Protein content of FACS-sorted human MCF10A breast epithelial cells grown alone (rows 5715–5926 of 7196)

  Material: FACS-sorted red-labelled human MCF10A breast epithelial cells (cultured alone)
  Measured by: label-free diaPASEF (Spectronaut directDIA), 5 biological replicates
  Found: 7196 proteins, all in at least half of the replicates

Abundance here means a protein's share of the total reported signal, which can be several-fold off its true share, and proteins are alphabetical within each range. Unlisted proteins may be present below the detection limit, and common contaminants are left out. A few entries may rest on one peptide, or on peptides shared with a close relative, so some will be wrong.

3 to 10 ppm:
ADGRG6 (Adhesion G-protein coupled receptor G6); ADGRL2 (Adhesion G protein-coupled receptor L2); ADIRF (Adipogenesis regulatory factor); AFAP1 (Actin filament-associated protein 1); ALAS1 (5-aminolevulinate synthase, non-specific, mitochondrial); ALG11 (GDP-Man:Man(3)GlcNAc(2)-PP-Dol alpha-1,2-mannosyltransferase); ALPP/ALPG (Alkaline phosphatase, placental type); AMMECR1L (AMMECR1-like protein); AMPD3 (AMP deaminase 3); ANKRD40 (Ankyrin repeat domain-containing protein 40); APC (Adenomatous polyposis coli protein); ARHGAP23 (Rho GTPase-activating protein 23); ARHGAP32 (Rho GTPase-activating protein 32); ATP11B (Phospholipid-transporting ATPase IF); AXIN1 (Axin-1); B3GALNT2 (UDP-GalNAc:beta-1,3-N-acetylgalactosaminyltransferase 2); B3GALT6 (Beta-1,3-galactosyltransferase 6); BACH1 (Transcription regulator protein BACH1); BIN3 (Bridging integrator 3); BRMS1L (Breast cancer metastasis-suppressor 1-like protein); C1orf226 (Uncharacterized protein C1orf226); C6orf132 (Uncharacterized protein C6orf132); C6orf89 (Bombesin receptor-activated protein C6orf89); CAB39L (Calcium-binding protein 39-like); CABIN1 (Calcineurin-binding protein cabin-1); CAMKMT (Calmodulin-lysine N-methyltransferase); CAPN7 (Calpain-7); CCDC88A (Girdin); CDK5RAP1 (Mitochondrial tRNA methylthiotransferase CDK5RAP1).
CELSR2 (Cadherin EGF LAG seven-pass G-type receptor 2); CERS6 (Ceramide synthase 6); CHEK1 (Serine/threonine-protein kinase Chk1); CLASRP (CLK4-associating serine/arginine rich protein); CLIP2 (CAP-Gly domain-containing linker protein 2); COL16A1 (Collagen alpha-1(XVI) chain); COX11 (Cytochrome c oxidase assembly protein COX11, mitochondrial); COX19 (Cytochrome c oxidase assembly protein COX19); CROCC (Rootletin); CRYL1 (Lambda-crystallin homolog); DAB2IP (Disabled homolog 2-interacting protein); DDHD2 (Triacylglycerol hydrolase DDHD2); DENND1A (DENN domain-containing protein 1A); DGAT1 (Diacylglycerol O-acyltransferase 1); DGCR8 (Microprocessor complex subunit DGCR8); DGKH (Diacylglycerol kinase eta); DHRS11 (Dehydrogenase/reductase SDR family member 11); DIAPH3 (Protein diaphanous homolog 3); DIPK2A (Divergent protein kinase domain 2A); DLGAP5 (Disks large-associated protein 5); DNAJB2 (DnaJ homolog subfamily B member 2); DNAJC16 (DnaJ homolog subfamily C member 16); DNLZ (DNL-type zinc finger protein); DOP1B (Protein DOP1B); DSE (Dermatan-sulfate epimerase); DTX3L (E3 ubiquitin-protein ligase DTX3L); DVL2 (Segment polarity protein dishevelled homolog DVL-2); DVL3 (Segment polarity protein dishevelled homolog DVL-3); EAPP (E2F-associated phosphoprotein).
EIF4ENIF1 (Eukaryotic translation initiation factor 4E transporter); ELAVL2 (ELAV-like protein 2); EMSY (BRCA2-interacting transcriptional repressor EMSY); ENTPD6 (Ectonucleoside triphosphate diphosphohydrolase 6); ESRRA (Steroid hormone receptor ERR1); EXTL2 (Exostosin-like 2); F3 (Tissue factor); FAM193A (Protein FAM193A); FBRS (Probable fibrosin-1); FBXO42 (F-box only protein 42); FGD1 (FYVE, RhoGEF and PH domain-containing protein 1); FKBPL (FK506-binding protein-like); FLCN (Folliculin); FOXP1 (Forkhead box protein P1); FRA10AC1 (Protein FRA10AC1); GDPD1 (Lysophospholipase D GDPD1); GDPD3 (Lysophospholipase D GDPD3); GLCE (D-glucuronyl C5-epimerase); GLI3 (Transcriptional activator GLI3); GRB7 (Growth factor receptor-bound protein 7); HAUS3 (HAUS augmin-like complex subunit 3); HEATR5A (HEAT repeat-containing protein 5A); HEATR5B (HEAT repeat-containing protein 5B); HELZ2 (3'-5' exoribonuclease HELZ2); HIRIP3 (HIRA-interacting protein 3); HMCN2 (Hemicentin-2); HMG20B (SWI/SNF-related matrix-associated actin-dependent regulator of chromatin subfamily E member 1-related); HPDL (4-hydroxyphenylpyruvate dioxygenase-like protein); HSPA12A (Heat shock 70 kDa protein 12A).
IFITM2 (Interferon-induced transmembrane protein 2); IFRD2 (Interferon-related developmental regulator 2); IFT74 (Intraflagellar transport protein 74 homolog); INO80 (Chromatin-remodeling ATPase INO80); IRX4 (Iroquois-class homeodomain protein IRX-4); ITPKC (Inositol-trisphosphate 3-kinase C); KCNAB2 (Voltage-gated potassium channel subunit beta-2); KCNN4 (Intermediate conductance calcium-activated potassium channel protein 4); KDM4B (Lysine-specific demethylase 4B); KIF13A (Kinesin-like protein KIF13A); KLHL13 (Kelch-like protein 13); LETMD1 (LETM1 domain-containing protein 1); LLGL1 (Lethal(2) giant larvae protein homolog 1); LRRC8C (Volume-regulated anion channel subunit LRRC8C); LZTS2 (Leucine zipper putative tumor suppressor 2); MAPK12 (Mitogen-activated protein kinase 12); MARCKSL1 (MARCKS-related protein); MCAM (Cell surface glycoprotein MUC18); MED27 (Mediator of RNA polymerase II transcription subunit 27); METTL8 (tRNA N(3)-cytidine methyltransferase METTL8, mitochondrial); MICU2 (Calcium uptake protein 2, mitochondrial); MIS18BP1 (Mis18-binding protein 1); MKLN1 (Muskelin); MRTFA (Myocardin-related transcription factor A); MSL1 (Male-specific lethal 1 homolog); MTERF1 (Transcription termination factor 1, mitochondrial); NAA40 (N-alpha-acetyltransferase 40); NCAPH2 (Condensin-2 complex subunit H2); NEK7 (Serine/threonine-protein kinase Nek7).
NGLY1 (Peptide-N(4)-(N-acetyl-beta-glucosaminyl)asparagine amidase); NHEJ1 (Non-homologous end-joining factor 1); NOTCH2 (Neurogenic locus notch homolog protein 2); NSD1 (Histone-lysine N-methyltransferase, H3 lysine-36 specific); OXNAD1 (Oxidoreductase NAD-binding domain-containing protein 1); PANK2 (Pantothenate kinase 2, mitochondrial); PARP10 (Protein mono-ADP-ribosyltransferase PARP10); PDCD2 (Programmed cell death protein 2); PDCD7 (Programmed cell death protein 7); PDZD8 (PDZ domain-containing protein 8); PEMT (Phosphatidylethanolamine N-methyltransferase); PHF10 (PHD finger protein 10); PINX1 (PIN2/TERF1-interacting telomerase inhibitor 1); PITPNM1 (Membrane-associated phosphatidylinositol transfer protein 1); PITPNM3 (Membrane-associated phosphatidylinositol transfer protein 3); PLEKHF1 (Pleckstrin homology domain-containing family F member 1); PMS2 (Mismatch repair endonuclease PMS2); PNISR (Arginine/serine-rich protein PNISR); POT1 (Protection of telomeres protein 1); PRKN (E3 ubiquitin-protein ligase parkin); PRRC2B (Protein PRRC2B); PSEN2 (Presenilin-2); PTPMT1 (Phosphatidylglycerophosphatase and protein-tyrosine phosphatase 1); PTPRK (Receptor-type tyrosine-protein phosphatase kappa); PUS3 (tRNA pseudouridine(38/39) synthase); R3HDM2 (R3H domain-containing protein 2); RAB24 (Ras-related protein Rab-24); RAD51C (DNA repair protein RAD51 homolog 3); RBL2 (Retinoblastoma-like protein 2).
RBM42 (RNA-binding protein 42); RBMS3 (RNA-binding motif, single-stranded-interacting protein 3); RIGI (Antiviral innate immune response receptor RIG-I); RMND5A (E3 ubiquitin-protein transferase RMND5A); RNASEL (2-5A-dependent ribonuclease); RNF139 (E3 ubiquitin-protein ligase RNF139); RUNX1 (Runt-related transcription factor 1); SC5D (Lathosterol oxidase); SEC61A2 (Protein transport protein Sec61 subunit alpha isoform 2); SFRP1 (Secreted frizzled-related protein 1); SFXN2 (Sideroflexin-2); SH3BP2 (SH3 domain-binding protein 2); SIPA1L3 (Signal-induced proliferation-associated 1-like protein 3); SLC15A4 (Solute carrier family 15 member 4); SLC16A10 (Monocarboxylate transporter 10); SLC25A52/SLC25A51 (Mitochondrial nicotinamide adenine dinucleotide transporter SLC25A52); SLC46A1 (Proton-coupled folate transporter); SLU7 (Pre-mRNA-splicing factor SLU7); SMG5 (Nonsense-mediated mRNA decay factor SMG5); SMG6 (Telomerase-binding protein EST1A); SMG7 (Nonsense-mediated mRNA decay factor SMG7); SMPD2 (Sphingomyelin phosphodiesterase 2); SNX8 (Sorting nexin-8); SOX5/SOX6 (Transcription factor SOX-5); STAT2 (Signal transducer and activator of transcription 2); SUMO2 (Small ubiquitin-related modifier 2); SUPT20H (Transcription factor SPT20 homolog); SYK (Tyrosine-protein kinase SYK); TAF4 (Transcription initiation factor TFIID subunit 4).
TAF5L (TAF5-like RNA polymerase II p300/CBP-associated factor-associated factor 65 kDa subunit 5L); TAF6 (Transcription initiation factor TFIID subunit 6); TAFAZZIN (Tafazzin); TARS3 (Threonine--tRNA ligase 2, cytoplasmic); TBC1D2B (TBC1 domain family member 2B); TCP11L2 (T-complex protein 11-like protein 2); TDRD3 (Tudor domain-containing protein 3); TGS1 (Trimethylguanosine synthase); TIMM10 (Mitochondrial import inner membrane translocase subunit Tim10); TMCO6 (Transmembrane and coiled-coil domain-containing protein 6); TMEM120B (Transmembrane protein 120B); TMEM168 (Transmembrane protein 168); TOR4A (Torsin-4A); TRAPPC2/TRAPPC2B (Trafficking protein particle complex subunit 2); TRIT1 (tRNA dimethylallyltransferase); TRMT10A (tRNA methyltransferase 10 homolog A); TSPYL1 (Testis-specific Y-encoded-like protein 1); TTC3 (E3 ubiquitin-protein ligase TTC3); TTC7B (Tetratricopeptide repeat protein 7B); TYMS (Thymidylate synthase); UBE2S (Ubiquitin-conjugating enzyme E2 S); UBP1 (Upstream-binding protein 1); USP40 (Ubiquitin carboxyl-terminal hydrolase 40); VPS13D (Intermembrane lipid transfer protein VPS13D); VPS72 (Vacuolar protein sorting-associated protein 72 homolog); WRN (Bifunctional 3'-5' exonuclease/ATP-dependent helicase WRN); YDJC (Carbohydrate deacetylase); ZC3H8 (Zinc finger CCCH domain-containing protein 8); ZCCHC7 (Zinc finger CCHC domain-containing protein 7).
ZDHHC13 (Palmitoyltransferase ZDHHC13); ZNF185 (Zinc finger protein 185); ZNF644 (Zinc finger protein 644); ZNF668 (Zinc finger protein 668); ZNF692 (Zinc finger protein 692); ZNF787 (Zinc finger protein 787); ZNF830 (Zinc finger protein 830); ZNHIT3 (Zinc finger HIT domain-containing protein 3); ZNRF2 (E3 ubiquitin-protein ligase ZNRF2).